Mus musculus Egfr, Epidermal growth factor receptor

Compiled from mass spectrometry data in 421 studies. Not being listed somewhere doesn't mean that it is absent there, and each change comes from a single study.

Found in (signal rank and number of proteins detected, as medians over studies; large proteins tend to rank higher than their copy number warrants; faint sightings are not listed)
synovial fluid	#93 of 2000 (1 study)
blood serum	#64 of 430 (6 studies, 52 to 180)
ascites	#120 of 1500 (2 studies, 96 to 150)
afferent mesenteric lymph	#58 of 330 (1 study)
bronchoalveolar lavage fluid	#200 of 1900 (2 studies, 160 to 240)
podocytes	#400 of 7400 (1 study)
blood plasma (Mus musculus with Candida albicans)	#100 of 450 (1 study)
blood plasma	#100 of 440 (17 studies, middle half 79 to 120)
skin fibroblasts	#470 of 5400 (1 study)
oral lavage	#110 of 200 (1 study)
primary hepatocytes	#550 of 4900 (2 studies, 240 to 860)
hepatocytes	#590 of 5300 (4 studies, 320 to 1000)
feces (microbial community with Mus musculus)	#230 of 750 (1 study)
lung fibroblasts	#790 of 7100 (1 study)
pulmonary artery smooth muscle cells	#460 of 2200 (1 study)
mIMCD-3 cells	#710 of 5100 (2 studies, 530 to 890)
spinal cord stem cell cultures	#720 of 4900 (1 study)
visceral adipose tissue	#860 of 6300 (2 studies, 460 to 1300)
subcutaneous white adipose tissue	#850 of 6100 (3 studies, 280 to 980)
subcutaneous adipose tissue	#870 of 6200 (2 studies, 420 to 1300)
liver	#800 of 4800 (90 studies, middle half 530 to 1100)
urine	#310 of 610 (4 studies, 170 to 410)
cortical astrocytes	#1000 of 6500 (1 study)
hepatoma cells	#1200 of 8600 (1 study)
blood myeloid cells	#1100 of 6000 (1 study)
cerebrospinal fluid	#410 of 900 (8 studies, middle half 320 to 430)
Hepa 1-6 cells	#1200 of 7800 (1 study)
colon epithelium (Mus musculus with Citrobacter rodentium)	#1100 of 6300 (1 study)
pericytes	#1100 of 5000 (1 study)
gonadal adipose tissue	#1300 of 6400 (1 study)
fibroblasts	#1300 of 6400 (2 studies, 680 to 1800)
kidney medullary cells	#1000 of 4200 (1 study)
diaphragm	#1300 of 6100 (1 study)
cortical thymic epithelial cells	#890 of 2900 (1 study)
AML12 cells	#1000 of 4100 (3 studies, 690 to 1500)
neural stem cells	#920 of 2700 (2 studies, 430 to 1400)
hepatocellular carcinoma tumor	#620 of 1100 (1 study)
cornea	#640 of 1100 (1 study)
spinal cord neural stem cells	#1400 of 5400 (1 study)
triceps brachii muscle	#860 of 2000 (1 study)
saliva	#1000 of 2700 (1 study)
gonadal white adipose tissue	#640 of 1000 (1 study)
bloodstream-form parasites (Trypanosoma brucei brucei with Mus musculus)	#1500 of 5300 (1 study)
neuroblastoma tumor	#1800 of 8200 (2 studies, 1200 to 2400)
heart left ventricle	#1500 of 5000 (3 studies, 1400 to 1700)
lung	#1800 of 6300 (15 studies, middle half 1200 to 2800)
muscle satellite cells	#1200 of 2700 (1 study)
epididymal white adipose tissue	#1700 of 5500 (4 studies, 480 to 2300)
reprogrammed hepatocytes	#1400 of 3800 (1 study)
heart infarct border zone	#1200 of 2900 (1 study)
ovary	#2000 of 6900 (2 studies, 940 to 3000)
paw skin	#2000 of 6900 (2 studies, 1900 to 2100)
colon epithelial cells	#2000 of 6800 (3 studies, 940 to 2200)
adipose tissue	#2000 of 6500 (1 study)
cortical cultures	#1600 of 4200 (1 study)
cortical neurons	#1900 of 5500 (6 studies, 920 to 3300)
heart	#1600 of 3900 (23 studies, middle half 1200 to 2300)
sciatic nerve	#1900 of 5500 (6 studies, 1100 to 2300)
tenocytes	#2100 of 6200 (1 study)
skin	#1300 of 2600 (4 studies, 720 to 1900)
MEF cells	#2000 of 5100 (1 study)
cortical cultures (Mus musculus with Human alphaherpesvirus 1)	#1800 of 4100 (1 study)
tendon	#1700 of 3600 (1 study)
liver-recruited macrophages	#1900 of 4600 (1 study)
nucleus pulposus	#1800 of 4300 (1 study)
embryonic fibroblasts	#2300 of 6400 (19 studies, middle half 1700 to 2800)
soleus muscle	#1900 of 4200 (5 studies, 820 to 2900)
left atrium	#2100 of 5300 (2 studies, 860 to 3300)
glomerulus	#2100 of 5400 (2 studies, 1600 to 2700)
MIN6 cells	#2600 of 8300 (1 study)
right atrium	#2100 of 5500 (2 studies, 860 to 3400)
brown adipose tissue	#2000 of 4700 (7 studies, 960 to 3200)
cortical neurons (Mus musculus with West Nile virus)	#2100 of 4800 (1 study)
distal colon	#2300 of 6000 (1 study)
rectus femoris muscle	#1600 of 2700 (1 study)
proximal colon	#2300 of 5900 (1 study)
thoracic aorta	#2700 of 7900 (1 study)
aorta	#1900 of 4000 (4 studies, 1000 to 2700)
gonadal white adipocytes	#2700 of 7600 (1 study)
pancreas	#2700 of 7000 (3 studies, 1700 to 4000)
frontal cortex	#2400 of 5400 (2 studies, 1300 to 3400)
lymph node fibroblastic reticular cells	#1700 of 2800 (1 study)
bone marrow	#2800 of 7600 (2 studies, 2300 to 3300)
circle of Willis	#2100 of 4000 (1 study)
primary myoblasts	#2100 of 4100 (1 study)
right ventricle	#2300 of 5000 (2 studies, 1400 to 3300)
embryo head	#2900 of 7400 (1 study)
cerebral cortex	#2700 of 6600 (7 studies, 2300 to 4000)
ileum	#2600 of 6100 (1 study)
thymus	#3000 of 7900 (2 studies, 1700 to 4300)
full-grown oocytes	#2200 of 4200 (1 study)
left ventricle	#2400 of 4900 (4 studies, 920 to 3500)
astrocytes	#2800 of 6800 (2 studies, 2300 to 3400)
jejunum	#3000 of 7600 (2 studies, 2000 to 4000)
intestinal crypts	#2100 of 3800 (2 studies, 2000 to 2200)
small intestine	#2700 of 6000 (2 studies, 1900 to 3400)
gastric epithelial cells	#2300 of 4400 (1 study)
kidney	#2600 of 5500 (22 studies, middle half 1900 to 2900)
back skin	#2100 of 3600 (1 study)
testis	#3100 of 7800 (4 studies, 2000 to 4100)
submandibular gland	#2200 of 3900 (1 study)
retina	#2900 of 6700 (4 studies, 2700 to 3600)
muscle	#2100 of 3500 (1 study)
large intestine	#3100 of 7300 (1 study)
C2C12 cells	#2900 of 6100 (2 studies, 1600 to 4100)
dorsal root ganglion	#3300 of 7900 (3 studies, 2900 to 3500)
small cell lung cancer cells	#2800 of 5700 (1 study)
thalamus	#3600 of 8800 (1 study)
hippocampal neurons	#3300 of 7300 (2 studies, 2800 to 3800)
muscle-tendon junction	#2200 of 3400 (1 study)
stomach	#3400 of 7700 (3 studies, 2400 to 4200)
kidney tubules	#3100 of 6600 (1 study)
liver sinusoidal endothelial cells	#3100 of 6500 (1 study)
striatum	#3400 of 7700 (2 studies, 3100 to 3700)
prefrontal cortex	#3000 of 5700 (2 studies, 2900 to 3000)
muscle stem cells	#3000 of 5900 (2 studies, 1200 to 4800)
hippocampal CA pyramidal cell layer	#2400 of 3800 (1 study)
hippocampus	#3200 of 6500 (15 studies, middle half 2700 to 3900)
skeletal muscle	#2500 of 3800 (6 studies, 1500 to 4500)
forepaw	#2400 of 3500 (1 study)
sublingual gland	#2600 of 3900 (1 study)
lung tumor	#2900 of 5000 (2 studies, 2200 to 3600)
brain	#3400 of 6300 (20 studies, middle half 2800 to 4000)
liver endothelial cells	#2800 of 4100 (1 study)
cerebellum	#3500 of 6300 (6 studies, 2100 to 4400)
calvarial osteoblasts	#3200 of 4800 (1 study)
LLC cells	#3400 of 5500 (1 study)
anterior presomitic mesoderm	#4100 of 7800 (1 study)
intestinal epithelial cells	#4100 of 7300 (1 study)
cortex	#3900 of 6700 (1 study)
intestine	#4300 of 7800 (2 studies, 4200 to 4400)
neural retina	#3600 of 5300 (1 study)
hypothalamus	#4100 of 7100 (3 studies, 4000 to 4800)
N9 microglia	#3900 of 6300 (1 study)
colon	#4600 of 8800 (3 studies, 1900 to 4800)
spleen	#4600 of 8200 (4 studies, 2700 to 5700)
posterior presomitic mesoderm	#4500 of 7800 (1 study)
somites	#4500 of 7800 (1 study)
NSC-34 cells	#4100 of 6300 (1 study)
primary neurons	#5000 of 9200 (1 study)
kidney glomerulus	#4900 of 8800 (1 study)
pancreatic cancer cells	#4500 of 7100 (1 study)
forebrain	#5300 of 7600 (1 study)

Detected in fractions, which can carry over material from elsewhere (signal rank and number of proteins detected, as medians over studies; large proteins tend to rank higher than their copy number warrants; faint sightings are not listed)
embryonic fibroblasts, cell surface	#24 of 570 (1 study)
blood serum, glycoprotein enrichment	#38 of 600 (1 study)
blood serum, depleted of abundant proteins	#56 of 680 (2 studies, 55 to 56)
pancreatic cancer cells, cell surface	#54 of 590 (1 study)
blood serum, HDL	#89 of 610 (1 study)
primary myoblasts, cytoplasm	#250 of 3800 (1 study)
liver, post-nuclear supernatant	#270 of 3800 (1 study)
reprogrammed hepatocytes, culture medium	#250 of 1700 (1 study)
TKE2 cells, extracellular vesicles	#240 of 1200 (1 study)
primary hepatocytes, culture medium	#390 of 2900 (1 study)
MC3T3-E1 cells, matrix vesicles	#300 of 1600 (1 study)
liver, extracellular matrix	#390 of 2800 (1 study)
hepatic stellate cells, membranes	#490 of 3900 (1 study)
liver, mitochondria	#550 of 2500 (2 studies, 420 to 690)
bone marrow neutrophils, neutrophil extracellular traps (Mus musculus with SFTS virus)	#770 of 4200 (1 study)
liver, membranes	#640 of 2400 (1 study)
liver, nuclear extract	#1100 of 6500 (1 study)
liver, cytoplasm	#1200 of 6600 (1 study)
brain, membranes	#1100 of 4300 (2 studies, 860 to 1300)
embryonic fibroblasts, membranes	#1100 of 3700 (1 study)
cerebral cortex, synaptoneurosomes	#1800 of 8600 (1 study)

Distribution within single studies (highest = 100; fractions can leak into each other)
right atrium 100, left atrium 96, left ventricle 48, right ventricle 40
liver 100, brain 20, kidney 18
liver 100, kidney 25, brain 18
liver 100, subcutaneous white adipose tissue 86, gonadal adipose tissue 48, heart 43, down to spleen 12
sciatic nerve 100, paw skin 85, dorsal root ganglion 47, dorsal spinal cord 32
fractions of 4T1 cells: motile vesicles 100, blebbisomes 36, 2800 g pellet 13, large extracellular vesicles 9, down to small extracellular vesicles 9

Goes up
secreted proteins in concentrated culture supernatant of mouse 9091 pancreatic cancer cells | trametinib plus nintedanib (7 days) vs untreated | 1.8× (n=3)
blood plasma of male C57BL/6J mice | endurance exercise vs no exercise, both on a high-fat diet | 1.9× (n=11)
blood plasma of male C57BL/6J mice | high-intensity interval training vs no exercise, both on a high-fat diet | 1.7× (n=8)
small-protein-enriched blood plasma of male C57BL/6J mice | cold (5 °C) vs thermoneutral (30 °C), 3 weeks | 1.7× (n=8)
brown adipose tissue of mice | Emc3 knockout vs floxed control | 2.8× (n=3)
C2C12 mouse myoblast cells | Zbed6 knockout vs wild type | 3.3×
EpCAM+ colonic epithelial cells sorted from distal colon of C57BL/6 mice | wild-type C. rodentium-attached cells (6 dpi) vs uninfected | 2.2× (n=3)
EpCAM+ colonic epithelial cells sorted from distal colon of C57BL/6 mice | CRM12 C. rodentium-attached cells (6 dpi) vs uninfected | 2.1× (n=3)
duodenum of adult MCPT5Cre x ST2f/f mast cell ST2 conditional knockout mice | Hpb infection (day 14) vs naive, in mast cell ST2 cKO mice | 2.6× (n=4)
mouse embryonic fibroblasts and early iPSC colonies during reprogramming with Yamanaka factors | CYLD-deficient vs wild-type, day 3 of reprogramming | 1.7× (n=3)
mouse embryonic fibroblasts and early iPSC colonies during reprogramming with Yamanaka factors | CYLD-deficient vs wild-type, day 4 of reprogramming | 1.7× (n=3)
mouse EPP2 pancreatic cancer cells with doxycycline-induced Cas9 | Elp3 knockout vs control, both with 50 nM rapamycin | 1.6× (n=5)
RNA-crosslinked protein interface fraction (OOPS) of mouse iKras pancreatic ductal adenocarcinoma cells | Kras G12D induction (doxycycline 24 h) vs uninduced | 1.6× (n=6)
kidney of adult mice | unilateral ureteral obstruction vs sham operation | 2.6× (n=5)
liver of C57BL/6N-background mice | Apc/Smad4 intestinal cancer cachexia vs wild-type littermates, males | 1.3× (n=2)
liver of BALB/c nude mice | SEKI melanoma xenograft cachexia vs tumour-free controls, females | 1.8× (n=2)
liver of BALB/c nude mice | SEKI melanoma xenograft cachexia vs tumour-free controls, males | 1.3× (n=2)
liver of male C57BL/6 mice | NPLC0393 vs no NPLC0393, both with CCl4 | 1.5× (n=3)
liver of mice | HPRT1 DsiRNA lipid nanoparticles vs no lipid nanoparticles, wild type | 2.7× (n=3)
liver of C57BL/6J mice | 4 weeks vs 1 week of age | 3.1× (n=10)
liver of mice | Suox knockout vs wild type | 2.3× (n=5)
liver of adult male CD2F1 mice | C26 tumour-bearing cachexia vs PBS control, both vehicle-treated | 1.7× (n=4)
liver of mice | treadmill exercise training vs sedentary, both on a high-fat diet | 2.6× (n=8)
lung of adult male C57BL/6 mice | LPS plus insulin vs saline control | quantified only in LPS + insulin (n=3)
lung of adult C57BL/6J mice | bleomycin (21 days) vs PBS, in wild type | 1.5× (n=3)
MM134 human lobular carcinoma cell xenograft tumours grown intraductally in mouse mammary glands | ovariectomy with vehicle vs intact mice with vehicle | 2.2× (n=5)
mouse embryonic fibroblast (MEF) cells | osmotic stress (sucrose 450 mosm/L, 24 h) vs control medium, both mock transfected | 1.9× (n=5)
mouse embryonic fibroblast (MEF) cells | osmotic stress (sucrose 450 mosm/L, 24 h) vs control medium, both Bpgm knockdown | 1.9× (n=5)
pancreas of mice | cerulein-induced acute pancreatitis vs sham | 2.9× (n=6)
primary hepatocytes isolated from liver of adult male C57BL/6NTac mice and 2D-cultured vs liver of adult male C57BL/6NTac mice | 24 h 2D culture of primary hepatocytes vs whole liver | 1.7× (n=8)
proximal colon of mice | treated vs untreated | 1.5× (n=8)
skin of mice | skin incision vs sham | 2.8× (n=3)
spleen of C57BL/6J mice | 4 weeks vs 1 week of age | 1.7× (n=10)
superior mesenteric artery of 14-week-old mice | smooth muscle-specific LRP1 knockout vs wild type | 1.5× (n=4)
tears of adult male mice | corneal abrasion (18 h) vs basal, in Pax6+/- mutant mice | 4.3× (n=5)
tear fluid of C57BL/6 mice | female vs male, in young mice | 1.6× (n=9)
tear fluid of C57BL/6 mice | female vs male, in aged mice | 3.6× (n=9)

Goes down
adipocyte-derived extracellular vesicles from epididymal white adipose tissue of male C57BL/6J mice, isolated by ultracentrifugation | obese vs lean mice, ultracentrifugation-isolated AdEVs | 1.7× (n=4)
adipocyte-derived extracellular vesicles from epididymal white adipose tissue of male C57BL/6J mice, isolated by size-exclusion chromatography | obese vs lean mice, SEC-isolated AdEVs | 2× (n=4)
blood plasma of male C57BL/6J mice | high-fat diet vs chow diet, both without exercise | 1.9× (n=11)
blood plasma of haptoglobin-knockout mice | 12 days after Trypanosoma brucei brucei infection vs before infection, in haptoglobin-knockout mice | 1.8× (n=3)
serum of adult male DBA/2 mice | malaria-associated ARDS at 7 days post-infection vs uninfected control | 1.9× (n=4)
serum of adult male DBA/2 mice | malaria-associated ARDS at 9 days post-infection vs uninfected control | 2.2× (n=4)
TCA/acetone-precipitated serum of adult male DBA/2 mice | malaria-associated ARDS at 7 days post-infection vs uninfected control | 1.7× (n=4)
TCA/acetone-precipitated serum of adult male DBA/2 mice | malaria-associated ARDS at 9 days post-infection vs uninfected control | 2.2× (n=4)
blood serum of adult male C57BL/6JCrl mice | adenine-induced chronic kidney disease vs control diet, both vehicle-treated | 2.2× (n=5)
interscapular brown adipose tissue of mice | high-fat diet vs normal chow diet | 1.9× (n=4)
mouse C3H10T1/2 cells | Acly shRNA knockdown vs control | 3.2× (n=3)
decellularized extracellular matrix of colon from mice | DSS colitis day 80 vs healthy | 2.2× (n=5)
immortalized mouse embryonic fibroblasts | Clpp knockout vs control, both with non-targeting siRNA | 2.1× (n=3)
immortalized mouse embryonic fibroblasts | Lonp1 siRNA knockdown (48 h) vs non-targeting siRNA | 1.8× (n=3)
immortalized mouse embryonic fibroblasts | Clpp knockout plus Lonp1 knockdown vs control | 4.8× (n=3)
immortalized mouse embryonic fibroblasts | Lonp1 siRNA knockdown vs non-targeting siRNA, both in Clpp knockout cells | 2.2× (n=3)
post-nuclear supernatant of doxycycline-induced Cas9 mouse embryonic fibroblasts | Wdr7 knockout vs control sgRNA | 1.7× (n=4)
epididymal visceral white adipose tissue of mice | 8 weeks high-fat diet vs 8 weeks regular chow | 1.7× (n=5)
epididymal visceral white adipose tissue of mice | 4 weeks high-fat diet then 4 weeks chow vs 8 weeks regular chow | 2.7× (n=5)
mouse embryonic stem cell-derived gastruloids | 48 h vs 0 h | 3.6× (n=3)
mouse embryonic stem cell-derived gastruloids | 72 h vs 0 h | 3.6× (n=3)
mouse embryonic stem cell-derived gastruloids | 96 h vs 0 h | 2.2× (n=3)
NP-40 soluble fraction of left ventricles of 14-17 week old mice | Rbm20 P635L knock-in vs wild type | 1.7× (n=6)
cultured mouse keratinocytes co-cultured with dermal fibroblasts | Foxn1 overexpression vs GFP control, both in normoxia | 1.9×
mitochondria isolated from liver of adult C3H/HeJ mice | DEN-induced tumor vs saline-treated liver | 3× (n=8)
mitochondria isolated from liver of adult C3H/HeJ mice | DEN-induced tumor vs nontumor tissue of DEN-treated mice | 3× (n=9)
liver of mice fed a choline-deficient, L-amino acid-defined, high-fat diet | CGI-58 ASO vs control ASO, both on CDAHFD | 1.6× (n=6)
liver of male C57BL/6 mice | CCl4 vs olive oil control | 1.9× (n=3)
ultrapure mitochondria isolated from liver of adult male C57BL/6N mice on a chow diet | IMT vs vehicle, both on a chow diet | 1.8× (n=3)
liver of adult Nr3c1 fl/fl mice | hepatocyte GR knockout vs GFP control, unfed at zeitgeber time 12 | 1.7× (n=6)
liver of mice | advanced NASH (fibrotic) vs normal | 1.6× (n=8)
liver of Ldlr-deficient mice | high-fat diet vs regular chow diet, 3 months | 2× (n=6)
liver of Ldlr-deficient mice | high-fat diet vs regular chow diet, 6 months | 2.7× (n=6)
liver of mice | liver-specific Lonp1 knockout vs wild type | 4.2× (n=3)
liver of mice | long-acting glucagon analogue vs vehicle, chow diet | 1.6× (n=4)
liver of mice | high-fat diet vs low-fat diet | 2× (n=5)
liver of mice | high-fat diet vs normal chow diet | 4.8× (n=8)
lung of adult C57BL/6J mice | Adh5 knockout vs wild type, both bleomycin-treated | 1.5× (n=3)
quiescent primary lung fibroblasts from mice, grown to confluence in culture | 450 mOsm/l medium vs 350 mOsm/l control, both at 37 °C | 1.4× (n=2)
conditioned medium of cultured pancreatic cancer cells derived from KPCP mouse tumors | BB94 vs DMSO | 2.4× (n=3)
back skin of adult mice | imiquimod with vehicle gel vs vehicle gel only | 1.6× (n=6)
triceps muscle of mice | exercise training vs sedentary | 1.9× (n=5)
visceral white adipose tissue of adult male C57BL/6 mice | high-fat diet vs control diet | 1.9× (n=6)

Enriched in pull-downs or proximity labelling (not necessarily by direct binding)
streptavidin pull-downs of biotinylated proteins from cortex of adult mice with astrocyte-specific AAV expression | astrocyte TurboID pull-down vs tdTomato control pull-down, both PBS-injected | 8× (n=3)
streptavidin pull-downs of biotinylated proteins from cortex of adult mice with astrocyte-specific AAV expression | astrocyte TurboID pull-down vs tdTomato control pull-down, both LPS-injected | 12× (n=3)
streptavidin pull-downs of biotinylated proteins from isolated cortical blood vessels of adult mice with astrocyte-specific AAV expression | astrocyte TurboID endfoot pull-down vs tdTomato control pull-down, both PBS-injected | quantified only in TurboID PBS (n=3)
streptavidin pull-downs of biotinylated proteins from isolated cortical blood vessels of adult mice with astrocyte-specific AAV expression | astrocyte TurboID endfoot pull-down vs tdTomato control pull-down, both LPS-injected | quantified only in TurboID LPS (n=3)
streptavidin pull-downs of blood plasma from mice with hepatocyte-targeted AAV-TBG TurboID | ER-targeted TurboID vs control AAV | 16× (n=3)
streptavidin pull-downs of blood plasma from mice with hepatocyte-targeted AAV-TBG TurboID | membrane-tethered TurboID vs control AAV | 19× (n=3)
streptavidin pull-downs from mouse cells expressing ectromelia virus C15 protein constructs | C15-TurboID proximity labeling vs 802-TurboID control | 2.5× (n=5)
anti-FLAG pull-downs from Atg7 knockout mouse embryonic fibroblasts | ATG7(1) pull-down vs empty vector pull-down | 2× (n=3)
anti-FLAG pull-downs from Atg7 knockout mouse embryonic fibroblasts | ATG7(2) pull-down vs empty vector pull-down | 3.5× (n=3)
primary hippocampal neurons from wild-type neonatal mice cultured to DIV12, biotinylated by antibody-guided proximity labeling | anti-IgLON5 antibody-induced IgLON5 cluster proximity labeling vs control IgG labeling | 4.9× (n=4)
chromatin immunoprecipitates from formaldehyde-crosslinked kidney of C57BL/6N mice | HNF1B pull-down vs IgG control | quantified only in HNF1B (n=4)

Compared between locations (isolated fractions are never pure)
extracellular vesicles from mouse 4T1 breast cancer cells | MoVes vs small EVs | 9.7× higher (n=3)
extracellular vesicles from mouse 4T1 breast cancer cells | MoVes vs large EVs | 7.4× higher (n=3)
Mus musculus | kidney vs brain | 1.4× higher (n=2)
Mus musculus nuclear extract | kidney vs liver, ZT4 | 6.1× lower (n=3)
Mus musculus nuclear extract | kidney vs liver, ZT7 | 14× lower (n=3)
Mus musculus nuclear extract | kidney vs liver, ZT10 | 11× lower (n=3)
heart tissue of mice | left atrium vs left ventricle | 2× higher (n=3)
Mus musculus | liver vs brain | 5× higher (n=2)
Mus musculus | liver vs brain | 5.6× higher (n=2)
Mus musculus nuclear extract | lung vs liver, ZT7 | 7.2× lower (n=3)
Mus musculus nuclear extract | lung vs liver, ZT10 | 7.2× lower (n=3)
heart tissue of mice | right atrium vs right ventricle | 2.1× higher (n=3)

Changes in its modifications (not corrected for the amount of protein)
S1166 phosphorylation (Q01279): mouse 3T3-L1 adipocytes differentiated in culture | dexamethasone vs untreated, both insulin-stimulated | 1.8× lower (n=4)
S1166 phosphorylation (Q01279): mouse 3T3-L1 adipocytes differentiated in culture | TNF vs untreated, both insulin-stimulated | 1.6× higher (n=4)
S1166 phosphorylation (Q01279): ULK1/ULK2 double knockout mouse embryonic fibroblasts | HBSS starvation (1 h) vs fed DMEM, in ULK1-re-expressing cells | 2.4× lower (n=5)
S697 phosphorylation (UID26977): mouse IB10 embryonic stem cells | 0.1 Gy X-rays vs unirradiated, 24 h after irradiation | 5.8× lower (n=6)
T695 phosphorylation (Q01279): 3T3-L1 adipocytes differentiated in culture from fibroblasts | BCNU and auranofin (2 h) vs untreated, both stimulated with insulin | 1.7× higher (n=4)
T695 phosphorylation (Q01279): mouse 3T3-L1 adipocytes differentiated in culture | insulin (100 nM, 10 min) vs no insulin, in control cells | 2.9× higher (n=6)
T695 phosphorylation (Q01279): mouse 3T3-L1 adipocytes differentiated in culture | insulin (100 nM, 10 min) vs no insulin, in dexamethasone-treated cells | 5.4× higher (n=4)
T695 phosphorylation (Q01279): mouse 3T3-L1 adipocytes differentiated in culture | insulin (100 nM, 10 min) vs no insulin, in TNF-treated cells | 4.9× higher (n=4)
T695 phosphorylation (Q01279): mouse 3T3-L1 adipocytes differentiated in culture | insulin (100 nM, 10 min) vs no insulin, in MPQ-treated cells | 2.9× higher (n=4); this study has 2 more such comparisons
T695 phosphorylation (Q01279): ULK1/ULK2 double knockout mouse embryonic fibroblasts | HBSS starvation (1 h) vs fed DMEM, in ULK1-re-expressing cells | 6.9× lower (n=5)
T695 phosphorylation (Q01279): hippocampus of adult male C57BL/6N mice | pilocarpine-induced status epilepticus vs mock treatment, both 4 h after, diazepam given to both | 1.4× higher (n=4)
T695 phosphorylation (Q01279): liver of mice | long-acting glucagon analogue vs vehicle, chow diet | 1.8× lower (n=4)
T695 phosphorylation (Q01279): mouse NIH3T3 cell clones stably expressing human Erk1 | day 3 vs day 1 after plating, wild-type Erk1 | 1.8× lower (n=3)
T695 phosphorylation (Q01279): mouse NIH3T3 cell clones stably expressing human Erk1 | day 3 vs day 1 after plating, Erk1 R84H | 1.9× lower (n=3)
T695 phosphorylation (Q01279): mouse NIH3T3 cell clones stably expressing human Erk1 | BVD-523 vs no inhibitor, wild-type Erk1, day 3 | 7.7× lower (n=3)
Y1092 phosphotyrosine (Q01279): mouse NMuMG mammary epithelial cells stably expressing the indicated construct | Fgfr2 lacking exon 18 vs full-length Fgfr2 | 2.3× lower (n=3)
Y1110 phosphotyrosine (Q01279): mouse NMuMG mammary epithelial cells stably expressing the indicated construct | Fgfr2 lacking exon 18 vs full-length Fgfr2 | 2.8× lower (n=3)
Y1172 phosphorylation (Q01279): mouse NMuMG mammary epithelial cells stably expressing the indicated construct | full-length Fgfr2 overexpression vs GFP | quantified only in Fgfr2-FL (n=4)
Y1172 phosphorylation (Q01279): mouse NMuMG mammary epithelial cells stably expressing the indicated construct | Fgfr2 lacking exon 18 overexpression vs GFP | quantified only in Fgfr2-dE18 (n=4)
Y1172 phosphotyrosine (Q01279): mouse NMuMG mammary epithelial cells stably expressing the indicated construct | Fgfr2 lacking exon 18 vs full-length Fgfr2 | 2.8× lower (n=3)
Y1197 phosphotyrosine (Q01279): mouse NMuMG mammary epithelial cells stably expressing the indicated construct | Fgfr2 lacking exon 18 vs full-length Fgfr2 | 3.2× lower (n=3)
Y729 phosphotyrosine (Q01279): mouse NMuMG mammary epithelial cells stably expressing the indicated construct | Fgfr2 lacking exon 18 vs full-length Fgfr2 | 2.6× lower (n=3)